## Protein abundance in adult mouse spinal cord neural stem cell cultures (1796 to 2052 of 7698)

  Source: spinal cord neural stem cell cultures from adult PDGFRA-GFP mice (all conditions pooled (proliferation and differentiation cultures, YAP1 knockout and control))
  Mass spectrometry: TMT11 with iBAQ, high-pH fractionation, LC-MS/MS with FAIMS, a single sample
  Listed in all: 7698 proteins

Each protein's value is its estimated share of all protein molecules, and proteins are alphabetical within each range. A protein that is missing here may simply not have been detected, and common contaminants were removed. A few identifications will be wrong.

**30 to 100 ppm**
  Abcf2 – ATP-binding cassette sub-family F member 2
  Abhd10 – Palmitoyl-protein thioesterase ABHD10, mitochondrial
  Abhd11 – sn-1-specific diacylglycerol lipase ABHD11
  Acad8 – Isobutyryl-CoA dehydrogenase, mitochondrial
  Add1 – Alpha-adducin
  Adgrg1 – Adhesion G-protein coupled receptor G1
  Afg2a – ATPase family gene 2 protein homolog A
  Agfg1 – Arf-GAP domain and FG repeat-containing protein 1
  Akt1 – RAC-alpha serine/threonine-protein kinase
  Aldh4a1 – Delta-1-pyrroline-5-carboxylate dehydrogenase, mitochondrial
  Alyref/Alyref2 – THO complex subunit 4
  Ampd3 – AMP deaminase 3
  Anapc2 – Anaphase-promoting complex subunit 2
  Ap1s1 – AP-1 complex subunit sigma-1A
  Ap3b1 – AP-3 complex subunit beta-1
  Arfip1 – Arfaptin-1
  Arl10 – ADP-ribosylation factor-like protein 10
  Arpp19 – cAMP-regulated phosphoprotein 19
  Atp1b1 – Sodium/potassium-transporting ATPase subunit beta-1
  Atp6v1h – V-type proton ATPase subunit H
  Bax – Apoptosis regulator BAX
  Bcas1 – Breast carcinoma-amplified sequence 1 homolog
  Bccip – BRCA2 and CDKN1A-interacting protein
  Bckdhb – 2-oxoisovalerate dehydrogenase subunit beta, mitochondrial
  Blvra – Biliverdin reductase A
  Bmi1 – Polycomb complex protein BMI-1
  Cars1 – Cysteine--tRNA ligase, cytoplasmic
  Ccdc134 – Coiled-coil domain-containing protein 134
  Ccdc88a – Girdin
  Ccnb1 – G2/mitotic-specific cyclin-B1
  Cd44 – CD44 antigen
  Cd47 – Leukocyte surface antigen CD47
  Cdc16 – Cell division cycle protein 16 homolog
  Cdk5rap3 – CDK5 regulatory subunit-associated protein 3
  Cdkn1b – Cyclin-dependent kinase inhibitor 1B
  Cers2 – Ceramide synthase 2
  Cfap418 – Cilia- and flagella-associated protein 418
  Chtop – Chromatin target of PRMT1 protein
  Cisd1 – CDGSH iron-sulfur domain-containing protein 1
  Clcn4 – H(+)/Cl(-) exchange transporter 4
  Clip2 – CAP-Gly domain-containing linker protein 2
  Clptm1 – Putative lipid scramblase CLPTM1
  Cnot7 – CCR4-NOT transcription complex subunit 7
  Colgalt1 – Procollagen galactosyltransferase 1
  Commd2 – COMM domain-containing protein 2
  Cpq – Carboxypeptidase Q
  Cpsf7 – Cleavage and polyadenylation specificity factor subunit 7
  Csnk2b – Casein kinase II subunit beta
  Ctsb – Cathepsin B
  Ctsz – Cathepsin Z
  Cul2 – Cullin-2
  Cul5 – Cullin-5
  Cyp20a1 – Cytochrome P450 20A1
  Cyria – CYFIP-related Rac1 interactor A
  Dap3 – Small ribosomal subunit protein mS29
  Dbt – Lipoamide acyltransferase component of branched-chain alpha-keto acid dehydrogenase complex, mitochondrial
  Dclk2 – Serine/threonine-protein kinase DCLK2
  Dctn4 – Dynactin subunit 4
  Dkc1 – H/ACA ribonucleoprotein complex subunit DKC1
  Dnaja1 – DnaJ homolog subfamily A member 1
  Dnaja2 – DnaJ homolog subfamily A member 2
  Dnajb4 – DnaJ homolog subfamily B member 4
  Dnajc3 – DnaJ homolog subfamily C member 3
  Dr1 – Protein Dr1
  Drap1 – Dr1-associated corepressor
  Dync1li2 – Cytoplasmic dynein 1 light intermediate chain 2
  Elp6 – Elongator complex protein 6
  Enoph1 – Enolase-phosphatase E1
  Ensa – Alpha-endosulfine
  Entpd5 – Ectonucleoside triphosphate diphosphohydrolase 5
  Ephb3 – Ephrin type-B receptor 3
  Ergic3 – Endoplasmic reticulum-Golgi intermediate compartment protein 3
  Exosc3 – Exosome complex component RRP40
  Exosc9 – Exosome complex component RRP45
  Fam120c – Constitutive coactivator of PPAR-gamma-like protein 2
  Fam210a – Protein FAM210A
  Fech – Ferrochelatase, mitochondrial
  Gdpd1 – Lysophospholipase D GDPD1
  Gdpd2 – Glycerophosphoinositol inositolphosphodiesterase GDPD2
  Gemin6 – Gem-associated protein 6
  Gfpt2 – Glutamine--fructose-6-phosphate aminotransferase [isomerizing] 2
  Gja1 – Gap junction alpha-1 protein
  Gldc – Glycine dehydrogenase (decarboxylating), mitochondrial
  Glrx3 – Glutaredoxin-3
  Gnao1 – Guanine nucleotide-binding protein G(o) subunit alpha
  Gnl1 – Guanine nucleotide-binding protein-like 1
  Gpaa1 – GPI-anchor transamidase component GPAA1
  Guk1 – Guanylate kinase
  Gusb – Beta-glucuronidase
  H2bc26/H2bu2 – Histone H2B type 3-B
  Hmgb1 – High mobility group protein B1
  Hmox2 – Heme oxygenase 2
  Hnrnpr – Heterogeneous nuclear ribonucleoprotein Q
  Hnrnpul1 – Heterogeneous nuclear ribonucleoprotein U-like protein 1
  Hook3 – Protein Hook homolog 3
  Hsd17b8 – (3R)-3-hydroxyacyl-CoA dehydrogenase
  Iah1 – Isoamyl acetate-hydrolyzing esterase 1 homolog
  Ifitm2 – Interferon-induced transmembrane protein 2
  Igf2r – Cation-independent mannose-6-phosphate receptor
  Igfbp2 – Insulin-like growth factor-binding protein 2
  Ilf3 – Interleukin enhancer-binding factor 3
  Ilkap – Integrin-linked kinase-associated serine/threonine phosphatase 2C
  Inpp1 – Inositol polyphosphate 1-phosphatase
  Inppl1 – Phosphatidylinositol 3,4,5-trisphosphate 5-phosphatase 2
  Ipo11 – Importin-11
  Iqgap1 – Ras GTPase-activating-like protein IQGAP1
  Itga6 – Integrin alpha-6
  Kdm1a – Lysine-specific histone demethylase 1A
  Klf10 – Krueppel-like factor 10
  Ktn1 – Kinectin
  Llgl1 – Lethal(2) giant larvae protein homolog 1
  Lmbrd1 – Lysosomal cobalamin transport escort protein LMBD1
  Lmnb2 – Lamin-B2
  Lonp2 – Lon protease homolog 2, peroxisomal
  Lrp1 – Prolow-density lipoprotein receptor-related protein 1
  Luc7l3 – Luc7-like protein 3
  Lyrm4 – LYR motif-containing protein 4
  Mcts1 – Malignant T-cell-amplified sequence 1
  Mien1 – Migration and invasion enhancer 1
  Mrpl11 – Large ribosomal subunit protein uL11m
  Mrpl13 – Large ribosomal subunit protein uL13m
  Mrpl15 – Large ribosomal subunit protein uL15m
  Mrpl21 – Large ribosomal subunit protein bL21m
  Mrpl39 – Large ribosomal subunit protein mL39
  Mrpl40 – Large ribosomal subunit protein mL40
  Mrpl52 – Large ribosomal subunit protein mL52
  Mrpl53 – Large ribosomal subunit protein mL53
  Mrpl58 – Large ribosomal subunit protein mL62
  Mrps12 – Small ribosomal subunit protein uS12m
  Mrto4 – mRNA turnover protein 4 homolog
  Mthfd2 – Bifunctional methylenetetrahydrofolate dehydrogenase/cyclohydrolase, mitochondrial
  Mtrex – Exosome RNA helicase MTR4
  Mvd – Diphosphomevalonate decarboxylase
  Mxra7 – Matrix-remodeling-associated protein 7
  Mxra8 – Matrix remodeling-associated protein 8
  Myg1 – MYG1 exonuclease
  Myh10 – Myosin-10
  Myl1/Myl3 – Myosin light chain 1/3, skeletal muscle isoform
  Naa30 – N-alpha-acetyltransferase 30
  Nabp2 – SOSS complex subunit B1
  Naca – Nascent polypeptide-associated complex subunit alpha, muscle-specific form
  Naga – Alpha-N-acetylgalactosaminidase
  Nap1l1 – Nucleosome assembly protein 1-like 1
  Naxd – ATP-dependent (S)-NAD(P)H-hydrate dehydratase
  Nck1 – SH2/SH3 adapter protein Nck1
  Nck2 – Cytoplasmic protein NCK2
  Ncln – BOS complex subunit NCLN
  Ncstn – Nicastrin
  Ndufb9 – NADH dehydrogenase [ubiquinone] 1 beta subcomplex subunit 9
  Nfyb – Nuclear transcription factor Y subunit beta
  Nhp2 – H/ACA ribonucleoprotein complex subunit 2
  Nif3l1 – NIF3-like protein 1
  Nln – Neurolysin, mitochondrial
  Nolc1 – Nucleolar and coiled-body phosphoprotein 1
  Nop16 – Nucleolar protein 16
  Nova1 – RNA-binding protein Nova-1
  Npc1 – NPC intracellular cholesterol transporter 1
  Nudcd2 – NudC domain-containing protein 2
  Nudt16l1 – Tudor-interacting repair regulator protein
  Nudt3 – Diphosphoinositol polyphosphate phosphohydrolase 1
  Nup107 – Nuclear pore complex protein Nup107
  Nup155 – Nuclear pore complex protein Nup155
  Ogt – UDP-N-acetylglucosamine--peptide N-acetylglucosaminyltransferase 110 kDa subunit
  Opa1 – Dynamin-like GTPase OPA1, mitochondrial
  Osgep – tRNA N6-adenosine threonylcarbamoyltransferase
  Ovca2 – Esterase OVCA2
  Pacc1 – Proton-activated chloride channel
  Pfdn5 – Prefoldin subunit 5
  Pfkl – ATP-dependent 6-phosphofructokinase, liver type
  Pgam5 – Serine/threonine-protein phosphatase PGAM5, mitochondrial
  Pgm3 – Phosphoacetylglucosamine mutase
  Pitpna – Phosphatidylinositol transfer protein alpha isoform
  Plaa – Phospholipase A-2-activating protein
  Plod1 – Procollagen-lysine,2-oxoglutarate 5-dioxygenase 1
  Plrg1 – Pleiotropic regulator 1
  Pmm2 – Phosphomannomutase 2
  Polr2e – DNA-directed RNA polymerases I, II, and III subunit RPABC1
  Polr2j – DNA-directed RNA polymerase II subunit RPB11
  Ppme1 – Protein phosphatase methylesterase 1
  Ppp2r5d – Serine/threonine-protein phosphatase 2A 56 kDa regulatory subunit
  Prkag1 – 5'-AMP-activated protein kinase subunit gamma-1
  Prkca – Protein kinase C alpha type
  Prr3 – Proline-rich protein 3
  Ptges2 – Prostaglandin E synthase 2
  Pvr – Poliovirus receptor
  Q6PIU9 – Uncharacterized protein FLJ45252 homolog
  Q8C3W1 – Uncharacterized protein C1orf198 homolog
  Qrich1 – Transcriptional regulator QRICH1
  Rab1b – Ras-related protein Rab-1B
  Rab23 – Ras-related protein Rab-23
  Rabac1 – Prenylated Rab acceptor protein 1
  Rbbp5 – Retinoblastoma-binding protein 5
  Rbis – Ribosomal biogenesis factor
  Rbm26 – RNA-binding protein 26
  Rgs10 – Regulator of G-protein signaling 10
  Rnh1 – Ribonuclease inhibitor
  Rpf2 – Ribosome production factor 2 homolog
  Rpl39 – Large ribosomal subunit protein eL39
  Rpp30 – Ribonuclease P protein subunit p30
  Rrp15 – RRP15-like protein
  RtcA – RNA 3'-terminal phosphate cyclase
  Rtl8b – CAAX box 1 homolog A (Human)
  Sdf4 – 45 kDa calcium-binding protein
  Sf3a3 – Splicing factor 3A subunit 3
  Sf3b5 – Splicing factor 3B subunit 5
  Sh3pxd2b – SH3 and PX domain-containing protein 2B
  Slc22a17 – Solute carrier family 22 member 17
  Slc25a15 – Mitochondrial ornithine transporter 1
  Slc27a4 – Long-chain fatty acid transport protein 4
  Slc2a1 – Solute carrier family 2, facilitated glucose transporter member 1
  Slc7a5 – Large neutral amino acids transporter small subunit 1
  Slirp – SRA stem-loop-interacting RNA-binding protein, mitochondrial
  Smarca4 – SWI/SNF-related matrix-associated actin-dependent regulator of chromatin subfamily A member 4
  Smc4 – Structural maintenance of chromosomes protein 4
  Sms – Spermine synthase
  Smyd5 – Protein-lysine N-trimethyltransferase SMYD5
  Snw1 – SNW domain-containing protein 1
  Spryd7 – SPRY domain-containing protein 7
  Srp68 – Signal recognition particle subunit SRP68
  Ssrp1 – FACT complex subunit SSRP1
  Stn1 – CST complex subunit STN1
  Stt3b – Dolichyl-diphosphooligosaccharide--protein glycosyltransferase subunit STT3B
  Stx6 – Syntaxin-6
  Stxbp1 – Syntaxin-binding protein 1
  Swap70 – Switch-associated protein 70
  Timm10 – Mitochondrial import inner membrane translocase subunit Tim10
  Timm44 – Mitochondrial import inner membrane translocase subunit TIM44
  Tkfc – Triokinase/FMN cyclase
  Tm9sf4 – Transmembrane 9 superfamily member 4
  Tmem126a – Transmembrane protein 126A
  Tmem47 – Transmembrane protein 47
  Tmem87a – Transmembrane protein 87A
  Tmem9 – Proton-transporting V-type ATPase complex assembly regulator TMEM9
  Tom1l2 – TOM1-like protein 2
  Tor2a – Torsin-2A
  Trappc1 – Trafficking protein particle complex subunit 1
  Trnt1 – CCA tRNA nucleotidyltransferase 1, mitochondrial
  Tsen34 – tRNA-splicing endonuclease subunit Sen34
  Tsfm – Elongation factor Ts, mitochondrial
  Tsnax – Translin-associated protein X
  Tspan6 – Tetraspanin-6
  Tusc3 – Dolichyl-diphosphooligosaccharide--protein glycosyltransferase subunit TUSC3
  Txndc15 – Thioredoxin domain-containing protein 15
  Uap1l1 – UDP-N-acetylhexosamine pyrophosphorylase-like protein 1
  Vezt – Vezatin
  Vma22 – Vacuolar ATPase assembly protein VMA22
  Vmp1 – Vacuole membrane protein 1
  Vps52 – Vacuolar protein sorting-associated protein 52 homolog
  Vti1b – Vesicle transport through interaction with t-SNAREs homolog 1B
  Wasf1 – Actin-binding protein WASF1
  Wipi2 – WD repeat domain phosphoinositide-interacting protein 2
  Yif1b – Protein YIF1B
  Ythdf3 – YTH domain-containing family protein 3
  Ywhab – 14-3-3 protein beta/alpha
  Zpr1 – Zinc finger protein ZPR1
  Zwint – Outer kinetochore KNL1 complex subunit ZWINT
  Zyx – Zyxin